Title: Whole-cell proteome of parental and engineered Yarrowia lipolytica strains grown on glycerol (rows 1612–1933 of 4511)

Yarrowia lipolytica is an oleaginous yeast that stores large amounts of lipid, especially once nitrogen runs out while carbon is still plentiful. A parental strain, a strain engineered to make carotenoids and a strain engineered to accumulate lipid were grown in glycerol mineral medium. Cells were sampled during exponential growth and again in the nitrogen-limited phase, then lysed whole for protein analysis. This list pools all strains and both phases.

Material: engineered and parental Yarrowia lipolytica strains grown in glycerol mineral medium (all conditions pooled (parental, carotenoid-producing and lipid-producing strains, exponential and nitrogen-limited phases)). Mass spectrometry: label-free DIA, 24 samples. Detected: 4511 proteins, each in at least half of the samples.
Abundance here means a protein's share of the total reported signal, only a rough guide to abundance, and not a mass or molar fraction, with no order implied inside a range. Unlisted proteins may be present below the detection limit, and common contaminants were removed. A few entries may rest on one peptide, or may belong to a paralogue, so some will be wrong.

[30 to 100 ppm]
Gene	Description
ATP18	
B0I71DRAFT_100835	HMG box domain-containing protein
B0I71DRAFT_103002	General negative regulator of transcription subunit 1
B0I71DRAFT_10331	Uncharacterized protein
B0I71DRAFT_111627	Alpha-1,4 glucan phosphorylase
B0I71DRAFT_113642	L-lactate dehydrogenase (cytochrome)
B0I71DRAFT_114552	Concanavalin A-like lectin/glucanase domain-containing protein
B0I71DRAFT_115376	Uncharacterized protein
B0I71DRAFT_115790	SNF2 family N-terminal domain-domain-containing protein
B0I71DRAFT_11996	Dopey, N-terminal-domain-containing protein
B0I71DRAFT_122234	Uncharacterized protein
B0I71DRAFT_122418	Coatomer subunit epsilon
B0I71DRAFT_12445	Mannosyltransferase putative-domain-containing protein
B0I71DRAFT_124472	diacylglycerol cholinephosphotransferase
B0I71DRAFT_126118	Ubiquitin carboxyl-terminal hydrolase
B0I71DRAFT_126140	RING/Ubox like zinc-binding domain-domain-containing protein
B0I71DRAFT_126152	leucine--tRNA ligase
B0I71DRAFT_126208	RNA polymerase III RPC4-domain-containing protein
B0I71DRAFT_126502	Uncharacterized protein
B0I71DRAFT_126559	U3 small nucleolar RNA-associated protein 6-domain-containing protein
B0I71DRAFT_126569	Maf-like protein
B0I71DRAFT_126598	NECAP PHear domain-containing protein
B0I71DRAFT_126718	Uncharacterized protein
B0I71DRAFT_126767	Uncharacterized protein
B0I71DRAFT_126863	Calcium-binding protein NCS-1
B0I71DRAFT_126884	Uncharacterized protein
B0I71DRAFT_126892	Uncharacterized protein
B0I71DRAFT_126901	Ribosomal protein bL31m N-terminal domain-containing protein
B0I71DRAFT_126938	Sec23/Sec24 trunk domain-domain-containing protein
B0I71DRAFT_126948	Fusaric acid resistance protein-like-domain-containing protein
B0I71DRAFT_127004	SWI/SNF chromatin-remodeling complex subunit SNF5
B0I71DRAFT_127141	Mu homology domain-containing protein
B0I71DRAFT_127259	Uncharacterized protein
B0I71DRAFT_12727	Uncharacterized protein
B0I71DRAFT_127284	Serine/threonine-protein kinase TOR
B0I71DRAFT_127287	Major facilitator superfamily domain-containing protein
B0I71DRAFT_127310	Elongation of fatty acids protein
B0I71DRAFT_127400	Vacuolar calcium ion transporter
B0I71DRAFT_127419	ethanolamine kinase
B0I71DRAFT_127453	Uncharacterized protein
B0I71DRAFT_127470	DNA replication licensing factor MCM6
B0I71DRAFT_127573	DUF4536 domain-containing protein
B0I71DRAFT_127577	CTD kinase subunit gamma CTK3-domain-containing protein
B0I71DRAFT_127661	Proteasome subunit beta
B0I71DRAFT_127733	Amino acid permease/ SLC12A domain-containing protein
B0I71DRAFT_127858	Arrestin-like N-terminal domain-containing protein
B0I71DRAFT_128055	U3-containing 90S pre-ribosomal complex subunit-domain containing protein
B0I71DRAFT_128061	Small nuclear ribonucleoprotein Sm D3
B0I71DRAFT_128140	Mitochondrial carrier domain-containing protein
B0I71DRAFT_128163	Phospholipid-transporting ATPase
B0I71DRAFT_128184	Lecithin:cholesterol acyltransferase-domain-containing protein
B0I71DRAFT_128531	P-loop containing nucleoside triphosphate hydrolase protein
B0I71DRAFT_128563	3' exoribonuclease family, domain 1-domain-containing protein
B0I71DRAFT_128567	Carboxylic ester hydrolase
B0I71DRAFT_128586	Uncharacterized protein
B0I71DRAFT_128591	DDHD domain-domain-containing protein
B0I71DRAFT_128746	Translation protein SH3-like domain-containing protein
B0I71DRAFT_128766	Cytochrome oxidase assembly protein-domain-containing protein
B0I71DRAFT_128867	GDP/GTP exchange factor Sec2 N-terminal domain-containing protein
B0I71DRAFT_128936	Mitochondrial carrier domain-containing protein
B0I71DRAFT_129123	RRM domain-containing protein
B0I71DRAFT_129158	Uncharacterized protein
B0I71DRAFT_129226	Dolichyl-diphosphooligosaccharide--protein glycosyltransferase subunit OST2
B0I71DRAFT_129238	Ubiquitin carboxyl-terminal hydrolase
B0I71DRAFT_129252	Chromatin-remodeling ATPase INO80
B0I71DRAFT_129372	3-methyl-2-oxobutanoate dehydrogenase (2-methylpropanoyl-transferring)
B0I71DRAFT_12956	Uncharacterized protein
B0I71DRAFT_129597	Protein MAK16
B0I71DRAFT_129674	Nuclear pore protein
B0I71DRAFT_129688	Bms1-type G domain-containing protein
B0I71DRAFT_129757	Fcf2 pre-rRNA processing-domain-containing protein
B0I71DRAFT_129779	YAP-binding/ALF4/Glomulin
B0I71DRAFT_129789	peptide-methionine (S)-S-oxide reductase
B0I71DRAFT_129791	TNase-like domain-containing protein
B0I71DRAFT_129871	ARID domain-containing protein
B0I71DRAFT_129895	Mate-domain-containing protein
B0I71DRAFT_129938	Transcription elongation factor
B0I71DRAFT_129949	holo-[acyl-carrier-protein] synthase
B0I71DRAFT_130072	ubiquitinyl hydrolase 1
B0I71DRAFT_130146	aspartyl aminopeptidase
B0I71DRAFT_130201	Thioredoxin-like protein
B0I71DRAFT_130207	Inositol hexakisphosphate and diphosphoinositol-pentakisphosphate kinase
B0I71DRAFT_130221	Nop domain-containing protein
B0I71DRAFT_130313	Mitochondrial inner membrane protein Mba1
B0I71DRAFT_130324	Uncharacterized protein
B0I71DRAFT_130453	Mago nashi protein-domain-containing protein
B0I71DRAFT_130457	Uncharacterized protein
B0I71DRAFT_13050	DnaJ domain-containing protein
B0I71DRAFT_130504	HAD-like domain-containing protein
B0I71DRAFT_13066	Helix-loop-helix DNA-binding domain-domain-containing protein
B0I71DRAFT_130687	Uncharacterized protein
B0I71DRAFT_130749	P-loop containing nucleoside triphosphate hydrolase protein
B0I71DRAFT_130756	IPT/TIG domain-containing protein
B0I71DRAFT_130841	Transcription initiation factor IIF subunit alpha
B0I71DRAFT_130851	Exocyst complex subunit Sec15-like-domain-containing protein
B0I71DRAFT_130871	Ribosome quality control complex subunit 2
B0I71DRAFT_130968	J domain-containing protein
B0I71DRAFT_130976	Pyridoxal phosphate-dependent transferase
B0I71DRAFT_131006	Uncharacterized protein
B0I71DRAFT_131010	TBP-associated factor 6
B0I71DRAFT_131042	Septin-domain-containing protein
B0I71DRAFT_131099	Phosphodiesterase
B0I71DRAFT_131196	Amino acid/polyamine transporter I
B0I71DRAFT_131511	Hydroxyethylthiazole kinase family-domain-containing protein
B0I71DRAFT_131536	SH3 domain-containing protein
B0I71DRAFT_131541	MICOS complex subunit MIC60
B0I71DRAFT_131569	Glycolipid 2-alpha-mannosyltransferase-domain-containing protein
B0I71DRAFT_131771	Nucleotide-diphospho-sugar transferase
B0I71DRAFT_131936	N-acetyltransferase domain-containing protein
B0I71DRAFT_131985	CDP-diacylglycerol--serine O-phosphatidyltransferase
B0I71DRAFT_131991	Regulator of chromosome condensation 1/beta-lactamase-inhibitor protein II
B0I71DRAFT_132194	Enhancer of mRNA-decapping protein 3
B0I71DRAFT_132232	tRNA ligase
B0I71DRAFT_132314	Uncharacterized protein
B0I71DRAFT_132318	N-terminal C2 in EEIG1 and EHBP1 proteins-domain-containing protein
B0I71DRAFT_132358	Vps5 C terminal like-domain-containing protein
B0I71DRAFT_132611	Glutamine synthetase
B0I71DRAFT_132666	Ammonium transporter
B0I71DRAFT_132748	Peptidase M18
B0I71DRAFT_132759	Ribosomal protein L1/ribosomal biogenesis protein
B0I71DRAFT_132769	CBF/Mak21 family-domain-containing protein
B0I71DRAFT_132834	10 TM acyl transferase domain found in Cas1p-domain-containing protein
B0I71DRAFT_132881	H/ACA ribonucleoprotein complex subunit NOP10
B0I71DRAFT_132930	RGS domain-containing protein
B0I71DRAFT_133078	Cullin
B0I71DRAFT_133083	Large ribosomal subunit protein uL2m
B0I71DRAFT_133096	Large ribosomal subunit protein bL34m
B0I71DRAFT_133099	Protein arginine methyltransferase NDUFAF7
B0I71DRAFT_133138	Alpha/Beta hydrolase protein
B0I71DRAFT_133153	Iron permease FTR1 family-domain-containing protein
B0I71DRAFT_133270	Replication factor C subunit 3
B0I71DRAFT_133433	Mitochondrial glyco protein
B0I71DRAFT_133642	Damage-regulated import facilitator 1
B0I71DRAFT_133678	Phosphatidate phosphatase APP1 catalytic domain-containing protein
B0I71DRAFT_133691	J domain-containing protein
B0I71DRAFT_133743	Dolichyl-phosphate-mannose--protein mannosyltransferase
B0I71DRAFT_133836	Major facilitator superfamily domain-containing protein
B0I71DRAFT_133870	Vps72/YL1 C-terminal domain-containing protein
B0I71DRAFT_133886	Calponin-homology (CH) domain-containing protein
B0I71DRAFT_134004	SRF-type transcription factor (DNA-binding and dimerization domain)-domain-containing protein
B0I71DRAFT_134019	Histidine phosphatase superfamily
B0I71DRAFT_134273	Nucleoporin complex subunit 54-domain-containing protein
B0I71DRAFT_134401	Snf7-domain-containing protein
B0I71DRAFT_134526	S-adenosyl-L-methionine-dependent methyltransferase
B0I71DRAFT_134662	Vacuolar protein sorting-associated protein 17
B0I71DRAFT_134716	Very long-chain fatty acid transport protein
B0I71DRAFT_134792	Mitogen-activated protein kinase
B0I71DRAFT_134867	NADH dehydrogenase [ubiquinone] 1 beta subcomplex subunit 7
B0I71DRAFT_134910	Ammonium transporter
B0I71DRAFT_134921	Transmembrane adaptor Erv26
B0I71DRAFT_135002	Ubiquitin-activating enzyme E1-like
B0I71DRAFT_135095	Core domain-containing protein
B0I71DRAFT_135105	Clathrin light chain
B0I71DRAFT_135128	Serine/threonine-protein kinase RIO2
B0I71DRAFT_135170	alpha-1,2-Mannosidase
B0I71DRAFT_135345	Carbamoyl-phosphate synthase L chain, ATP binding domain-domain-containing protein
B0I71DRAFT_135347	HotDog domain-containing protein
B0I71DRAFT_135439	DHHA2 domain-containing protein
B0I71DRAFT_135684	Transcriptional activator HAP2
B0I71DRAFT_135692	Sulfate transporter family-domain-containing protein
B0I71DRAFT_135716	Translation initiation factor eIF2B subunit alpha
B0I71DRAFT_135736	DNA-directed RNA polymerase II subunit RPB3
B0I71DRAFT_135816	RNA pol II accessory factor, Cdc73 family-domain-containing protein
B0I71DRAFT_135843	Uncharacterized protein
B0I71DRAFT_135894	Nucleoside phosphatase family-domain-containing protein
B0I71DRAFT_135953	tRNA synthetases class II-domain-containing protein
B0I71DRAFT_135972	U three protein 23
B0I71DRAFT_136078	Signal recognition particle receptor subunit beta
B0I71DRAFT_136105	WD40-repeat-containing domain protein
B0I71DRAFT_136162	ER membrane protein complex subunit 7 beta-sandwich domain-containing protein
B0I71DRAFT_136256	DUS-like FMN-binding domain-containing protein
B0I71DRAFT_136293	UV excision repair protein RAD23
B0I71DRAFT_136415	Uncharacterized protein
B0I71DRAFT_136794	Bis(5'-adenosyl)-triphosphatase
B0I71DRAFT_136804	ABC1 family-domain-containing protein
B0I71DRAFT_136931	NADP-dependent oxidoreductase domain-containing protein
B0I71DRAFT_137000	Vacuolar protein sorting-associated protein 29
B0I71DRAFT_137075	Phospholipid/glycerol acyltransferase domain-containing protein
B0I71DRAFT_137172	SWIRM domain-containing protein
B0I71DRAFT_137191	Exosome complex component CSL4 C-terminal domain-containing protein
B0I71DRAFT_137253	RRM domain-containing protein
B0I71DRAFT_137254	Uncharacterized protein
B0I71DRAFT_137882	TATA-binding protein-associated factor mot1
B0I71DRAFT_140860	Protein farnesyltransferase subunit beta
B0I71DRAFT_147631	Translation machinery-associated protein 20
B0I71DRAFT_15121	Aminotransferase class IV-domain-containing protein
B0I71DRAFT_156030	Trimethyllysine dioxygenase
B0I71DRAFT_156329	Uncharacterized protein
B0I71DRAFT_156819	Proline dehydrogenase
B0I71DRAFT_156840	WD40-repeat-containing domain protein
B0I71DRAFT_158356	VHS domain-domain-containing protein
B0I71DRAFT_158367	UPF0052-domain-containing protein
B0I71DRAFT_161364	Nicotinate phosphoribosyltransferase
B0I71DRAFT_164042	Utp21 specific WD40 associated putative domain-domain-containing protein
B0I71DRAFT_164805	Ribosomal protein L7/L12, C-terminal/adaptor protein ClpS-like protein
B0I71DRAFT_164858	Uncharacterized protein
B0I71DRAFT_165790	Nuclear pore complex protein
B0I71DRAFT_168367	Elongation factor 2
B0I71DRAFT_172423	Peptidase M3A/M3B catalytic domain-containing protein
B0I71DRAFT_172545	Dolichyl-diphosphooligosaccharide--protein glycosyltransferase subunit STT3
B0I71DRAFT_173757	E3 ubiquitin-protein ligase
B0I71DRAFT_173991	Sec63 Brl domain-domain-containing protein
B0I71DRAFT_174081	protein kinase C
B0I71DRAFT_175889	ribose-phosphate diphosphokinase
B0I71DRAFT_176293	SEC7 domain-containing protein
B0I71DRAFT_177033	Septation initiation network scaffold protein cdc11
B0I71DRAFT_19637	1-phosphatidylinositol 4-kinase
B0I71DRAFT_27718	Cytochrome c oxidase subunit 6, mitochondrial
B0I71DRAFT_30112	Vps53-like protein
B0I71DRAFT_31783	Increased recombination centers protein 6
B0I71DRAFT_34146	Heat shock transcription factor
B0I71DRAFT_35002	Uncharacterized protein
B0I71DRAFT_36425	Vacuolar protein 14 C-terminal Fig4p binding-domain-containing protein
B0I71DRAFT_40189	Regulatory protein MIG1
B0I71DRAFT_42043	DNA polymerase alpha subunit B
B0I71DRAFT_43593	Snf7 family
B0I71DRAFT_46017	histidine kinase
B0I71DRAFT_47786	Altered inheritance of mitochondria protein 18, mitochondrial
B0I71DRAFT_5918	Mmc1 C-terminal domain-containing protein
B0I71DRAFT_75249	Ubiquitin-conjugating enzyme E2 1
B0I71DRAFT_79915	t-SNARE
B0I71DRAFT_80341	Complex 1 LYR protein domain-containing protein
B0I71DRAFT_82159	Uncharacterized protein
B0I71DRAFT_84022	E2 ubiquitin-conjugating enzyme
B0I71DRAFT_84210	tRNA pseudouridine(55) synthase
B0I71DRAFT_86933	Acyl-CoA N-acyltransferase
B0I71DRAFT_88643	Type II pantothenate kinase
B0I71DRAFT_92001	60S ribosomal export protein NMD3
B0I71DRAFT_92940	Uncharacterized protein
B0I71DRAFT_93348	Chromatin remodelling complex Rsc7/Swp82 subunit-domain-containing protein
B0I71DRAFT_94054	Poly(A) polymerase
B0I71DRAFT_95084	Carboxypeptidase
B0I71DRAFT_96006	Cytochrome oxidase complex assembly protein 1-domain-containing protein
B0I71DRAFT_97796	chitin synthase
B0I71DRAFT_9973	Uncharacterized protein
BFR2	
BNA1	
BUD32	
CarRP	
COQ1	
COQ2	
COQ7	
DBP10	
DBP6	
DUT1	
EFG1	
EFM6	
EFR3	
END3	
GPR1	
HAM1	
HEM1	
HIR1	
HIS6	
HSE1	
LYC1	
MDV1	
MGM101	
ND3	
NTE1	
OCA1	
PET112	
PRP45	
RAI1	
RLP24	
RRP3	
RRT14	
RYL2	
SEC16	
SEC9	
SIN4	
SPT5	
SQS1	
TIM9	
TRM6	
YALI0C20317g	GPN-loop GTPase 3
YALI0D04268g	Putative cytochrome c peroxidase, mitochondrial
YALI0D23243g	Eukaryotic translation initiation factor 3 subunit K
YALI0_A00891g	Serine/threonine-protein phosphatase
YALI0_B01078g	YALI0B01078p
YALI0_B02970g	Ribosome biogenesis protein SLX9
YALI0_B06006g	Pantoate--beta-alanine ligase
YALI0_B08008g	YALI0B08008p
YALI0_B08338g	Midasin
YALI0_B15642g	RNA helicase
YALI0_C00209g	YALI0C00209p
YALI0_C00759g	YALI0C00759p
YALI0_C06303g	ethanolamine-phosphate cytidylyltransferase
YALI0_C12056g	glucan endo-1,3-beta-D-glucosidase
YALI0_C17831g	Glutathione synthetase
YALI0_C20265g	YALI0C20265p
YALI0_C20669g	YALI0C20669p
YALI0_C23859g	Acyl-coenzyme A oxidase
YALI0_D06655g	YALI0D06655p
YALI0_D09933g	Alternative oxidase
YALI0_D13684g	YALI0D13684p
YALI0_D18293g	arsenate reductase (glutathione/glutaredoxin)
YALI0_E25652g	YALI0E25652p
YALI0_E29887g	YALI0E29887p
YALI0_E34287g	60S ribosome subunit biogenesis protein NIP7
YALI0_F00462g	YALI0F00462p
YALI0_F02387g	YALI0F02387p
YALI0_F03575g	Mediator of RNA polymerase II transcription subunit 15
YALI0_F17490g	YALI0F17490p
YALI0_F22209g	YALI0F22209p
YALI0_F26015g	YALI0F26015p
YALI0_F30855g	YALI0F30855p
YALI0_F30899g	YALI0F30899p
YALI1_A02263g	FYVE-type domain-containing protein
YALI1_A02546g	Nucleoporin Nup159/Nup146 N-terminal domain-containing protein
YALI1_A08546g	Aminotransferase
YALI1_A10510g	Endoplasmic reticulum junction formation protein lunapark
YALI1_A20441g	Signal peptidase complex subunit 2
YALI1_C04531g	5'-AMP-activated protein kinase subunit gamma
YALI1_D20164g	MI domain-containing protein
YALI1_D24138g	GET complex, subunit GET2
YALI1_D24770g	TATA-binding protein interacting (TIP20) domain-containing protein
YALI1_E00928g	Large ribosomal subunit protein eL14 domain-containing protein
YALI1_E21183g	Uncharacterized protein
YALI1_E23389g	SEC7 domain-containing protein
YALI1_E24824g	DUF7729 domain-containing protein
YTM1	